# VAPB – Vesicle-associated membrane protein-associated protein B/C in Homo sapiens (entries 1 to 275 of 1100)

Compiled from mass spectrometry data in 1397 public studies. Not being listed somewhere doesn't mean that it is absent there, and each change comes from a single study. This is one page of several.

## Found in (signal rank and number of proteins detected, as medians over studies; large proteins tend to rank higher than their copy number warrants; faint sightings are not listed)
• RH36 cells: rank 180 of 4300 (1 study)
• iPSC-derived dopaminergic neurons: rank 280 of 8800 (1 study)
• Merkel cell carcinoma xenograft tumor (Homo sapiens with Mus musculus): rank 340 of 11000 (1 study)
• induced hepatocytes: rank 290 of 5900 (1 study)
• N/TERT-1 keratinocytes: rank 390 of 6900 (1 study)
• 2-cell embryo: rank 370 of 6100 (1 study)
• MCF7-TR cells: rank 170 of 1300 (1 study)
• EBC-1 cells: rank 340 of 5000 (2 studies, 220 to 470)
• NUGC-4 cells: rank 240 of 2300 (1 study)
• VCaP cells: rank 400 of 6300 (2 studies, 270 to 530)
• HEK293T cells (Homo sapiens with Severe acute respiratory syndrome coronavirus 2): rank 370 of 5200 (1 study)
• neurons: rank 390 of 5800 (1 study)
• SK-BR-3 cells: rank 390 of 5600 (3 studies, 220 to 1400)
• SU.86.86 cells: rank 480 of 7900 (1 study)
• IMR-90 cells: rank 480 of 7500 (1 study)
• motor cortex: rank 310 of 3000 (1 study)
• mammary xenograft tumor (Homo sapiens with Mus musculus): rank 510 of 8100 (1 study)
• MCF7 and T47D cells: rank 490 of 7400 (1 study)
• BT-20 cells: rank 450 of 6000 (2 studies, 400 to 490)
• germinal vesicle oocytes: rank 450 of 6000 (1 study)
• stem cell-derived islets: rank 400 of 4700 (1 study)
• KYSE-270 cells: rank 530 of 8300 (1 study)
• AC16 cells (Homo sapiens with Severe acute respiratory syndrome coronavirus 2): rank 380 of 4400 (1 study)
• Calu-3 cells: rank 500 of 7400 (2 studies, 220 to 780)
• Flp-In T-REx 293 cells: rank 540 of 8300 (1 study)
• OV231 cells: rank 510 of 7200 (1 study)
• bile duct: rank 410 of 4600 (1 study)
• HK-2 cells (Homo sapiens with Severe acute respiratory syndrome coronavirus 2): rank 400 of 4300 (1 study)
• HGEK-16 gingival keratinocytes (Homo sapiens with Aggregatibacter aphrophilus with Aggregatibacter actinomycetemcomitans): rank 360 of 3300 (1 study)
• SK-MEL-28 cells: rank 520 of 7000 (2 studies, 440 to 600)
• NCI-H660 cells: rank 610 of 9500 (1 study)
• double-positive cells: rank 470 of 5800 (1 study)
• HGEK-16 gingival keratinocytes (Homo sapiens with Aggregatibacter aphrophilus): rank 360 of 3300 (1 study)
• proximal tubular epithelial cells: rank 500 of 6400 (1 study)
• HaCaT cells (Homo sapiens with Human alphaherpesvirus 1): rank 480 of 5800 (1 study)
• Huh7 cells (Homo sapiens with Severe acute respiratory syndrome coronavirus 2): rank 490 of 5900 (2 studies, 390 to 600)
• HGEK-16 gingival keratinocytes (Homo sapiens with Aggregatibacter actinomycetemcomitans): rank 380 of 3300 (1 study)
• pancreatic β-like cell spheroids: rank 320 of 2400 (1 study)
• BLM cells: rank 580 of 7700 (1 study)
• pericytes (Homo sapiens with Severe acute respiratory syndrome coronavirus 2): rank 530 of 6500 (1 study)
• ABC-1 cells: rank 380 of 3300 (1 study)
• GSC456 glioblastoma stem cells: rank 570 of 7000 (1 study)
• telencephalic organoids: rank 520 of 5900 (1 study)
• HGEK-16 gingival keratinocytes: rank 380 of 3100 (1 study)
• SQ20B cells: rank 390 of 3200 (1 study)
• KM12 cells: rank 510 of 5500 (2 studies)
• 293T cells (Homo sapiens with Severe acute respiratory syndrome coronavirus 2): rank 600 of 7600 (1 study)
• HMC3 cells: rank 620 of 8100 (2 studies, 160 to 1100)
• dorsolateral prefrontal cortex: rank 370 of 2800 (1 study)
• CuFi-5 cells: rank 420 of 3700 (1 study)
• MCF7 cells: rank 460 of 4200 (35 studies, middle half 340 to 740)
• SK-MEL-147 cells: rank 630 of 8000 (1 study)
• blastocyst: rank 550 of 5800 (1 study)
• prostate cancer organoids: rank 610 of 7100 (1 study)
• gastric cancer cell lines: rank 630 of 7500 (1 study)
• iPSC-derived astrocytes (Homo sapiens with JC polyomavirus): rank 640 of 7600 (1 study)
• HCC1937 cells: rank 470 of 4100 (1 study)
• Hs 578T cells: rank 560 of 5800 (1 study)
• glioma stem cells: rank 620 of 7000 (3 studies, 620 to 1300)
• pheochromocytoma cells: rank 450 of 3600 (1 study)
• valve interstitial cells: rank 650 of 7600 (1 study)
• LS1034 cells: rank 660 of 7900 (1 study)
• iPSC-derived retinal pigment epithelium: rank 650 of 7600 (1 study)
• astrocytes (Homo sapiens with Human immunodeficiency virus 1 with Severe acute respiratory syndrome coronavirus 2): rank 560 of 5600 (1 study)
• right atrial appendage: rank 470 of 3900 (1 study)
• Huh7 cells (Homo sapiens with MERS coronavirus): rank 630 of 6900 (1 study)
• BT-549 cells: rank 640 of 7000 (3 studies, 600 to 2000)
• COR-L24 cells: rank 700 of 8500 (1 study)
• pericytes (Homo sapiens with Human immunodeficiency virus 1 with Severe acute respiratory syndrome coronavirus 2): rank 620 of 6500 (1 study)
• ERα-CALUX cells: rank 530 of 4700 (1 study)
• astrocytes (Homo sapiens with Severe acute respiratory syndrome coronavirus 2): rank 580 of 5600 (1 study)
• HSMM-C3 cells: rank 500 of 4100 (1 study)
• interventricular septum: rank 580 of 5400 (1 study)
• premotor cortex: rank 480 of 3700 (1 study)
• C-28/I2 cells: rank 490 of 3800 (1 study)
• prostate cancer cells: rank 540 of 4500 (4 studies, 260 to 1100)
• AC16 cells: rank 640 of 6500 (2 studies, 590 to 700)
• Caco-2 cells: rank 540 of 4500 (7 studies, 250 to 3700)
• HSC-6 cells: rank 460 of 3200 (1 study)
• Caco-2 cells (Homo sapiens with Severe acute respiratory syndrome coronavirus 2): rank 580 of 5100 (4 studies, 290 to 1000)
• entorhinal cortex: rank 580 of 4800 (1 study)
• A431 cells: rank 750 of 7900 (3 studies, 730 to 790)
• LGG275 astrocytoma cells: rank 620 of 5300 (1 study)
• pancreatic neuroendocrine neoplasm: rank 710 of 7000 (1 study)
• parietal cortex: rank 520 of 3700 (1 study)
• occipital cortex: rank 530 of 3800 (1 study)
• HBLAK cells: rank 430 of 2400 (1 study)
• 143B cells: rank 580 of 4500 (1 study)
• CA1 region of hippocampus: rank 640 of 5300 (1 study)
• left atrium: rank 630 of 5300 (1 study)
• SCC61 cells: rank 510 of 3300 (1 study)
• 1411H cells: rank 400 of 2100 (1 study)
• SCC-25 cells: rank 510 of 3300 (1 study)
• hESC-derived organoids: rank 760 of 7200 (1 study)
• skeletal muscle: rank 410 of 2100 (17 studies, middle half 340 to 670)
• OMM2.5 cells: rank 520 of 3400 (1 study)
• SF188 cells: rank 470 of 2800 (1 study)
• hippocampus: rank 580 of 4100 (4 studies, 340 to 630)
• leukemic stem/progenitor cells: rank 800 of 7800 (1 study)
• HFFF2 cells (Homo sapiens with Human betaherpesvirus 5): rank 750 of 6800 (1 study)
• iPSC-derived neural cells: rank 830 of 8300 (1 study)
• 451Lu cells: rank 570 of 4000 (1 study)
• enteroids: rank 730 of 6300 (1 study)
• SiHa cells (Homo sapiens with Human papillomavirus type 16): rank 580 of 3900 (1 study)
• QBI-293 cells: rank 770 of 7000 (1 study)
• cerebral cortex: rank 630 of 4600 (6 studies, 410 to 800)
• gingival fibroblasts (Homo sapiens with Human alphaherpesvirus 1): rank 670 of 5200 (1 study)
• OECM-1 cells: rank 760 of 6700 (1 study)
• JSQ-3 cells: rank 530 of 3300 (1 study)
• SW480 cells: rank 760 of 6500 (9 studies, middle half 750 to 1000)
• temporal lobe: rank 580 of 3800 (1 study)
• iPSC-derived cardiac cells: rank 780 of 6800 (1 study)
• BxPC-3 cells: rank 550 of 3300 (3 studies, 540 to 720)
• RERF-LC-KJ cells: rank 540 of 3300 (1 study)
• SNU-C5 cells (Homo sapiens with Escherichia coli): rank 910 of 9100 (1 study)
• liver spheroids: rank 580 of 3700 (2 studies, 440 to 730)
• hepatic stellate cells: rank 770 of 6400 (1 study)
• MKN45 cells: rank 480 of 2400 (1 study)
• SNU-C5 cells: rank 860 of 8000 (1 study)
• OE33 cells: rank 650 of 4600 (2 studies, 390 to 920)
• soleus muscle: rank 660 of 4700 (2 studies, 600 to 720)
• Calu-3 cells (Homo sapiens with Severe acute respiratory syndrome coronavirus 2): rank 840 of 7400 (4 studies, 330 to 900)
• BPH1 cells: rank 390 of 1600 (1 study)
• type 2 skeletal muscle fibers: rank 430 of 1900 (1 study)
• pluripotent stem cells: rank 740 of 5600 (1 study)
• NBL-S cells: rank 610 of 3900 (1 study)
• right atrium: rank 710 of 5200 (2 studies, 650 to 780)
• PeTa cells: rank 600 of 3700 (1 study)
• urothelial tumoroids: rank 610 of 3800 (1 study)
• pancreatic ductal adenocarcinoma xenograft (Homo sapiens with Mus musculus): rank 520 of 2800 (1 study)
• bladder cancer cell lines: rank 690 of 4900 (1 study)
• TT cells: rank 900 of 8100 (1 study)
• temporal cortex: rank 690 of 4800 (2 studies, 620 to 770)
• teratoma: rank 590 of 3400 (1 study)
• HFE145 cells: rank 490 of 2400 (1 study)
• SW1990 cells: rank 850 of 7000 (1 study)
• hippocampal graft (Homo sapiens with Mus musculus): rank 890 of 7600 (1 study)
• BT-474 cells: rank 780 of 5800 (4 studies, 370 to 1200)
• Huh7 cells: rank 860 of 7000 (12 studies, middle half 570 to 1300)
• retinal pigment epithelium: rank 870 of 7100 (1 study)
• CHME3 cells: rank 630 of 3800 (1 study)
• H1975 cells: rank 570 of 3000 (1 study)
• pluripotent stem cell-derived neurons: rank 660 of 4100 (1 study)
• podocytes: rank 540 of 2700 (2 studies, 500 to 570)
• SK-N-BE(2) cells: rank 840 of 6600 (2 studies, 750 to 940)
• skin tumor: rank 840 of 6500 (1 study)
• low-grade serous ovarian carcinoma cell lines: rank 780 of 5500 (1 study)
• frontal cortex: rank 620 of 3500 (6 studies, 370 to 1500)
• skeletal muscle fibers: rank 490 of 2200 (7 studies, 260 to 560)
• WM239A cells: rank 890 of 7200 (1 study)
• type 1 skeletal muscle fibers: rank 460 of 1900 (1 study)
• patient-derived glioblastoma cells: rank 670 of 4100 (1 study)
• platelets: rank 610 of 3300 (6 studies, 290 to 1800)
• RPTEC/TERT1 cells: rank 670 of 4000 (1 study)
• BeWo b30 cells: rank 680 of 4000 (1 study)
• dentate gyrus: rank 740 of 4900 (1 study)
• hepatocytes: rank 640 of 3500 (7 studies, 470 to 830)
• bronchial epithelial cells: rank 650 of 3700 (3 studies, 540 to 1000)
• LNCaP AI cells: rank 880 of 6700 (1 study)
• NCI-H1975 cells: rank 800 of 5500 (2 studies, 700 to 900)
• PNT1A cells: rank 790 of 5300 (1 study)
• HCT-15 cells: rank 830 of 5900 (2 studies, 570 to 1100)
• mobilized peripheral blood CD34+ cells: rank 990 of 8300 (1 study)
• liver sinusoidal endothelial cells: rank 910 of 6800 (1 study)
• glioblastoma stem cells: rank 600 of 2900 (2 studies, 280 to 910)
• hCMEC/D3 cells: rank 820 of 5500 (2 studies, 570 to 1100)
• MFM223 and MDA-MB-231 cells: rank 920 of 6900 (1 study)
• muscle-tendon tissue: rank 610 of 3000 (1 study)
• iPSC-derived midbrain dopaminergic neurons: rank 920 of 6800 (2 studies, 790 to 1000)
• maternal-fetal contact region: rank 390 of 1200 (1 study)
• colorectal cancer organoids: rank 760 of 4600 (4 studies, 510 to 930)
• medulla oblongata: rank 610 of 2900 (1 study)
• LNCaP-abl cells: rank 490 of 1900 (1 study)
• QH cells: rank 670 of 3500 (1 study)
• T47D cells: rank 740 of 4300 (8 studies, middle half 370 to 1300)
• cerebellum: rank 690 of 3700 (5 studies, 470 to 1800)
• amygdala: rank 470 of 1700 (1 study)
• pericytes: rank 910 of 6500 (1 study)
• SK-OV-3 cells: rank 790 of 4800 (3 studies, 660 to 1600)
• HCC38 cells: rank 350 of 960 (1 study)
• SW480 and SW620 cells: rank 690 of 3700 (1 study)
• granulosa cells: rank 720 of 4000 (4 studies, 630 to 1300)
• tumor: rank 900 of 6200 (1 study)
• SEM cells: rank 1000 of 8100 (1 study)
• cultured cancer cells: rank 1000 of 8300 (1 study)
• H4 neuroglioma cells: rank 680 of 3500 (1 study)
• breast tumor: rank 760 of 4400 (6 studies, 660 to 1800)
• BT40 cells: rank 790 of 4600 (1 study)
• MDA-MB-435 cells: rank 520 of 2000 (1 study)
• OVCAR-8 cells: rank 900 of 6000 (3 studies, 670 to 1400)
• spinal cord: rank 330 of 820 (1 study)
• H441 cells: rank 1000 of 7600 (3 studies, 320 to 1500)
• intestine: rank 540 of 2200 (1 study)
• blood serum: rank 430 of 1300 (1 study)
• HaCaT cells: rank 670 of 3200 (8 studies, middle half 450 to 980)
• OVCAR-3 cells: rank 1000 of 7300 (3 studies, 420 to 1200)
• N/TERT keratinocytes: rank 810 of 4700 (1 study)
• KM12SM cells: rank 970 of 6700 (1 study)
• SW620 cells: rank 840 of 5000 (6 studies, 430 to 1800)
• K029A cells: rank 960 of 6600 (1 study)
• left ventricle: rank 840 of 5000 (3 studies, 760 to 1000)
• U-87 MG cells: rank 1000 of 7400 (3 studies, 1000 to 1100)
• luminal progenitor cells: rank 910 of 5800 (1 study)
• SK-N-SH cells (Homo sapiens with Severe acute respiratory syndrome coronavirus 2): rank 810 of 4600 (1 study)
• RCC4 cells: rank 950 of 6300 (1 study)
• hepatocyte spheroids: rank 680 of 3200 (3 studies, 520 to 910)
• oocytes: rank 520 of 1900 (1 study)
• blood platelets: rank 680 of 3200 (3 studies, 470 to 1100)
• SKOV3-IP1 cells: rank 950 of 6300 (1 study)
• neural progenitor cells: rank 970 of 6500 (4 studies, 470 to 1500)
• RD cells: rank 1100 of 7700 (2 studies, 670 to 1400)
• T-REx-293 cells: rank 1000 of 7100 (2 studies, 980 to 1100)
• pancreatic cancer cells: rank 960 of 6300 (3 studies, 420 to 2100)
• KMS-34 cells: rank 840 of 4700 (1 study)
• HFFF2 cells: rank 1000 of 6700 (1 study)
• iPSC-derived myoblasts: rank 930 of 5700 (1 study)
• PSN1 cells: rank 1200 of 8900 (1 study)
• jejunal enterocytes: rank 960 of 6200 (1 study)
• patient-derived tumoroids: rank 1000 of 6600 (1 study)
• skeletal muscle organoids: rank 370 of 920 (1 study)
• placenta barrier model: rank 1000 of 7000 (1 study)
• SK-MEL-239 cells: rank 840 of 4700 (1 study)
• adrenal gland: rank 980 of 6300 (3 studies, 540 to 1100)
• embryo: rank 430 of 1200 (1 study)
• NCI-H1650 cells: rank 720 of 3300 (1 study)
• neural stem cells: rank 1100 of 8400 (2 studies, 620 to 1700)
• OV81.2 cells: rank 1100 of 7200 (1 study)
• HFE cells: rank 510 of 1700 (1 study)
• keratinocytes: rank 810 of 4100 (6 studies, 460 to 1100)
• intrahepatic cholangiocarcinoma cell lines: rank 650 of 2700 (1 study)
• RMG-1 cells: rank 640 of 2500 (1 study)
• Huh7 cells (Homo sapiens with SARS coronavirus): rank 1000 of 6500 (1 study)
• NCI-H838 cells: rank 710 of 3100 (1 study)
• HLE-B3 cells: rank 870 of 4600 (1 study)
• OMM2.3 cells: rank 730 of 3300 (1 study)
• MAST109 cells: rank 1200 of 8700 (1 study)
• A549-ACE2 cells (Homo sapiens with Severe acute respiratory syndrome-related coronavirus): rank 960 of 5700 (1 study)
• BE(2)-C cells: rank 950 of 5400 (2 studies, 830 to 1100)
• NCI-H2030 cells: rank 970 of 5600 (2 studies, 820 to 1100)
• iPSC-derived neurons: rank 1100 of 6800 (6 studies, 390 to 1700)
• 293T cells: rank 950 of 5400 (2 studies, 580 to 1300)
• trophoblast stem cells: rank 850 of 4400 (1 study)
• substantia nigra: rank 730 of 3200 (4 studies, 360 to 1100)
• cultured breast cell line: rank 1100 of 6900 (1 study)
• HepAD38 cells: rank 860 of 4400 (1 study)
• iPSC-derived neuronal cells: rank 1100 of 7600 (1 study)
• intracellular in epithelial cells (Pseudomonas aeruginosa with Homo sapiens): rank 850 of 4200 (1 study)
• perirhinal cortex: rank 920 of 4900 (1 study)
• CaOV3 cells: rank 940 of 5000 (1 study)
• SW1463 cells: rank 1200 of 8600 (1 study)
• thyroid: rank 620 of 2200 (1 study)
• NUGC cells: rank 630 of 2200 (1 study)
• H1299 cells: rank 1100 of 7300 (3 studies, 880 to 2300)
• amniotic fluid cells: rank 700 of 2700 (1 study)
• kidney organoids: rank 840 of 3800 (2 studies, 690 to 980)
• brain organoids (Homo sapiens with Oropouche virus): rank 980 of 5200 (1 study)
• DKFZ-BT66 cells: rank 1000 of 5700 (1 study)
• urothelial cells (Homo sapiens with BK polyomavirus): rank 1200 of 7500 (1 study)
• bone marrow plasma cells: rank 950 of 4900 (2 studies, 940 to 960)
• neuroblastoma cells: rank 540 of 1600 (3 studies, 260 to 1300)
• NCI-H1568 cells: rank 1200 of 7200 (1 study)
• high-grade glioma: rank 920 of 4600 (1 study)
• liver: rank 930 of 4700 (21 studies, middle half 850 to 1200)
• WaGa cells (Homo sapiens with Merkel cell polyomavirus): rank 880 of 4200 (1 study)
• PEO1 cells: rank 1100 of 6300 (1 study)
• urothelial cells: rank 1200 of 7500 (1 study)
• HPAF-II cells: rank 720 of 2700 (3 studies, 260 to 780)
• aortic valve: rank 860 of 3800 (1 study)
• RD cells (Homo sapiens with Enterovirus A71): rank 700 of 2600 (1 study)
• MRC-5 cells: rank 950 of 4700 (2 studies, 700 to 1200)
• cerebellar white matter: rank 410 of 890 (1 study)
• subplate: rank 400 of 830 (1 study)
• HepG2 cells: rank 1100 of 5800 (21 studies, middle half 900 to 1200)
• Huh1 cells: rank 1100 of 5900 (2 studies, 780 to 1300)
• bronchial epithelial cells (Homo sapiens with Severe acute respiratory syndrome-related coronavirus): rank 1000 of 5400 (1 study)